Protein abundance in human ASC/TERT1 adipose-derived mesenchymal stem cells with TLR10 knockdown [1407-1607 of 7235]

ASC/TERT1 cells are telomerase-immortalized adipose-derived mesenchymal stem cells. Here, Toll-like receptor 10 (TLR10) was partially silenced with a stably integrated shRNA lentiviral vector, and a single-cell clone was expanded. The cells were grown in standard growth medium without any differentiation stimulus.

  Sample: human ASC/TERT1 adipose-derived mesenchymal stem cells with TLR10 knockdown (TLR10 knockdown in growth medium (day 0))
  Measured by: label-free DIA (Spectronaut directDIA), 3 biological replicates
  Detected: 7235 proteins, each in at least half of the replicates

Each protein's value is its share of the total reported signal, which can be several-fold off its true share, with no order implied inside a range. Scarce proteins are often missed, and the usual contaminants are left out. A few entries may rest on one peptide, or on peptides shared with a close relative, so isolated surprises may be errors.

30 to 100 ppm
  ABCE1, ATP-binding cassette sub-family E member 1
  ABHD10, Palmitoyl-protein thioesterase ABHD10, mitochondrial
  ABHD14B, Putative protein-lysine deacylase ABHD14B
  ACIN1, Apoptotic chromatin condensation inducer in the nucleus
  ADI1, Acireductone dioxygenase
  ADPGK, ADP-dependent glucokinase
  AFG3L2, Mitochondrial inner membrane m-AAA protease component AFG3L2
  AHNAK2, Protein AHNAK2
  AIFM1, Apoptosis-inducing factor 1, mitochondrial
  AP1G1, AP-1 complex subunit gamma-1
  ARF5, ADP-ribosylation factor 5
  ARFGAP2, ADP-ribosylation factor GTPase-activating protein 2
  ARHGAP17, Rho GTPase-activating protein 17
  ARHGEF1, Rho guanine nucleotide exchange factor 1
  ATP5IF1, ATPase inhibitor, mitochondrial
  ATP6V1E1, V-type proton ATPase subunit E 1
  ATP6V1G1, V-type proton ATPase subunit G 1
  ATXN2L, Ataxin-2-like protein
  BAALC, Brain and acute leukemia cytoplasmic protein
  BAG2, BAG family molecular chaperone regulator 2
  BAG3, BAG family molecular chaperone regulator 3
  BCKDHA, 2-oxoisovalerate dehydrogenase subunit alpha, mitochondrial
  BCKDHB, 2-oxoisovalerate dehydrogenase subunit beta, mitochondrial
  CDC5L, Cell division cycle 5-like protein
  CHD4, Chromodomain-helicase-DNA-binding protein 4
  CHMP2A, Charged multivesicular body protein 2a
  CIRBP, Cold-inducible RNA-binding protein
  CKAP5, Cytoskeleton-associated protein 5
  CNOT1, CCR4-NOT transcription complex subunit 1
  CNPY2, Protein canopy homolog 2
  COL11A2, Collagen alpha-2(XI) chain
  COMT, Catechol O-methyltransferase
  CPQ, Carboxypeptidase Q
  CRABP2, Cellular retinoic acid-binding protein 2
  CRKL, Crk-like protein
  CSNK2B, Casein kinase II subunit beta
  DDX46, Probable ATP-dependent RNA helicase DDX46
  DFFA, DNA fragmentation factor subunit alpha
  DHCR7, 7-dehydrocholesterol reductase
  DIAPH1, Protein diaphanous homolog 1
  DLD, Dihydrolipoyl dehydrogenase, mitochondrial
  DNAJB4, DnaJ homolog subfamily B member 4
  DNPEP, Aspartyl aminopeptidase
  DYNLL1, Dynein light chain 1, cytoplasmic
  ECPAS, Proteasome adapter and scaffold protein ECM29
  EIF2AK2, Interferon-induced, double-stranded RNA-activated protein kinase
  ENY2, Transcription and mRNA export factor ENY2
  ERCC5, DNA excision repair protein ERCC-5
  ESYT1, Extended synaptotagmin-1
  FAH, Fumarylacetoacetase
  FAHD2A, Oxaloacetate tautomerase FAHD2A, mitochondrial
  FAM98B, Protein FAM98B
  FERMT2, Fermitin family homolog 2
  FHL2, Four and a half LIM domains protein 2
  GNAS, Guanine nucleotide-binding protein G(s) subunit alpha isoforms short
  GNPDA2, Glucosamine-6-phosphate deaminase 2
  GPAA1, GPI-anchor transamidase component GPAA1
  GPD2, Glycerol-3-phosphate dehydrogenase, mitochondrial
  GPHN, Gephyrin
  GSDME, Gasdermin-E
  GTF2I, General transcription factor II-I
  HARS2, Histidine--tRNA ligase, mitochondrial
  HINT1, Adenosine 5'-monophosphoramidase HINT1
  HM13, Signal peptide peptidase
  HRH4, Histamine H4 receptor
  HSD17B12, Very-long-chain 3-oxoacyl-CoA reductase
  HSPB6, Heat shock protein beta-6
  IAH1, Isoamyl acetate-hydrolyzing esterase 1 homolog
  IDH3B, Isocitrate dehydrogenase [NAD] subunit beta, mitochondrial
  IPO4, Importin-4
  IPO9, Importin-9
  KDR, Vascular endothelial growth factor receptor 2
  KPNA3, Importin subunit alpha-4
  KTN1, Kinectin
  LARP1, La-related protein 1
  LPP, Lipoma-preferred partner
  LRP2, Low-density lipoprotein receptor-related protein 2
  LSM7, U6 snRNA-associated Sm-like protein LSm7
  MACROD1, ADP-ribose glycohydrolase MACROD1
  MAP1S, Microtubule-associated protein 1S
  MAP2K1, Dual specificity mitogen-activated protein kinase kinase 1
  ME2, NAD-dependent malic enzyme, mitochondrial
  MMP2, 72 kDa type IV collagenase
  MMUT, Methylmalonyl-CoA mutase, mitochondrial
  MRPL39, Large ribosomal subunit protein mL39
  MRPS22, Small ribosomal subunit protein mS22
  MRPS28, Small ribosomal subunit protein bS1m
  MRPS35, Small ribosomal subunit protein mS35
  MRPS7, Small ribosomal subunit protein uS7m
  MT-ATP8, ATP synthase F(0) complex subunit 8
  MYG1, MYG1 exonuclease
  MYH10, Myosin-10
  NAA50, N-alpha-acetyltransferase 50
  NAE1, NEDD8-activating enzyme E1 regulatory subunit
  NCKAP1, Nck-associated protein 1
  NCSTN, Nicastrin
  NDUFA3, NADH dehydrogenase [ubiquinone] 1 alpha subcomplex subunit 3
  NDUFB5, NADH dehydrogenase [ubiquinone] 1 beta subcomplex subunit 5, mitochondrial
  NDUFB9, NADH dehydrogenase [ubiquinone] 1 beta subcomplex subunit 9
  NECAP2, Adaptin ear-binding coat-associated protein 2
  NFIX, Nuclear factor 1 X-type
  NIT1, Deaminated glutathione amidase
  NOP10, H/ACA ribonucleoprotein complex subunit 3
  NQO1, NAD(P)H dehydrogenase [quinone] 1
  NUCB2, Nucleobindin-2
  NUP214, Nuclear pore complex protein Nup214
  NUP88, Nuclear pore complex protein Nup88
  OCC1, Overexpressed in colon carcinoma 1 protein
  OPA1, Dynamin-like GTPase OPA1, mitochondrial
  OPTN, Optineurin
  OSBP, Oxysterol-binding protein 1
  PAIP1, Polyadenylate-binding protein-interacting protein 1
  PCYT1A, Choline-phosphate cytidylyltransferase A
  PCYT2, Ethanolamine-phosphate cytidylyltransferase
  PDCD4, Programmed cell death protein 4
  PDGFRB, Platelet-derived growth factor receptor beta
  PFDN4, Prefoldin subunit 4
  PGM5, Phosphoglucomutase-like protein 5
  PHF5A, PHD finger-like domain-containing protein 5A
  PIGK, GPI-anchor transamidase
  PIP4K2A, Phosphatidylinositol 5-phosphate 4-kinase type-2 alpha
  PIR, Pirin
  PMPCA, Mitochondrial-processing peptidase subunit alpha
  PMVK, Phosphomevalonate kinase
  PNN, Pinin
  PNPT1, Polyribonucleotide nucleotidyltransferase 1, mitochondrial
  POLDIP2, Polymerase delta-interacting protein 2
  PPP3R1, Calcineurin subunit B type 1
  PRKRA, Interferon-inducible double-stranded RNA-dependent protein kinase activator A
  PRPF4, U4/U6 small nuclear ribonucleoprotein Prp4
  PRPF40A, Pre-mRNA-processing factor 40 homolog A
  PSAT1, Phosphoserine aminotransferase
  PSMB8, Proteasome subunit beta type-8
  PTPN11, Tyrosine-protein phosphatase non-receptor type 11
  PTRH2, Peptidyl-tRNA hydrolase 2, mitochondrial
  PUDP, Pseudouridine-5'-phosphatase
  PURB, Transcriptional regulator protein Pur-beta
  PXN, Paxillin
  QARS1, Glutamine--tRNA ligase
  RAB13, Ras-related protein Rab-13
  RAB21, Ras-related protein Rab-21
  RAB22A, Ras-related protein Rab-22A
  RABL3, Rab-like protein 3
  RABL6, Rab-like protein 6
  RAD50, DNA repair protein RAD50
  RAE1, mRNA export factor RAE1
  RAI14, Ankycorbin
  RALB, Ras-related protein Ral-B
  RANBP3, Ran-binding protein 3
  RASA1, Ras GTPase-activating protein 1
  RBBP7, Histone-binding protein RBBP7
  RIC8A, Chaperone Ric-8A
  RUFY1, RUN and FYVE domain-containing protein 1
  SACM1L, Phosphatidylinositol-3-phosphatase SAC1
  SAMM50, Sorting and assembly machinery component 50 homolog
  SCCPDH, Saccharopine dehydrogenase-like oxidoreductase
  SDHB, Succinate dehydrogenase [ubiquinone] iron-sulfur subunit, mitochondrial
  SF3A1, Splicing factor 3A subunit 1
  SLIRP, SRA stem-loop-interacting RNA-binding protein, mitochondrial
  SLK, STE20-like serine/threonine-protein kinase
  SMC1A, Structural maintenance of chromosomes protein 1A
  SNAP29, Synaptosomal-associated protein 29
  SNRNP40, U5 small nuclear ribonucleoprotein 40 kDa protein
  SNRPF, Small nuclear ribonucleoprotein F
  SOD1, Superoxide dismutase [Cu-Zn]
  SPTLC1, Serine palmitoyltransferase 1
  SSR3, Translocon-associated protein subunit gamma
  STAT3, Signal transducer and activator of transcription 3
  STT3B, Dolichyl-diphosphooligosaccharide--protein glycosyltransferase subunit STT3B
  SUMF2, Inactive C-alpha-formylglycine-generating enzyme 2
  TAPBP, Tapasin
  THY1, Thy-1 membrane glycoprotein
  TMED4, Transmembrane emp24 domain-containing protein 4
  TMED7, Transmembrane emp24 domain-containing protein 7
  TMEM214, Transmembrane protein 214
  TOM1L2, TOM1-like protein 2
  TOMM40, Mitochondrial import receptor subunit TOM40 homolog
  TRIM16, Tripartite motif-containing protein 16
  TRIM5, Tripartite motif-containing protein 5
  TRIP10, Cdc42-interacting protein 4
  TSNAX, Translin-associated protein X
  TSPAN31, Tetraspanin-31
  TST, Thiosulfate sulfurtransferase
  TTLL12, Tubulin--tyrosine ligase-like protein 12
  UAP1, UDP-N-acetylhexosamine pyrophosphorylase
  UBAP2L, Ubiquitin-associated protein 2-like
  UBE2K, Ubiquitin-conjugating enzyme E2 K
  UBXN1, UBX domain-containing protein 1
  USP7, Ubiquitin carboxyl-terminal hydrolase 7
  USP9X, Ubiquitin carboxyl-terminal hydrolase 9X
  UTP14A, U3 small nucleolar RNA-associated protein 14 homolog A
  VPS25, Vacuolar protein-sorting-associated protein 25
  VPS29, Vacuolar protein sorting-associated protein 29
  VPS37A, Vacuolar protein sorting-associated protein 37A
  VPS4A, Vacuolar protein sorting-associated protein 4A
  XPO7, Exportin-7
  XPOT, Exportin-T
  XRN2, 5'-3' exoribonuclease 2
  YIPF4, Protein YIPF4
  ZNF230, Zinc finger protein 230
  ZNF780B, Zinc finger protein 780B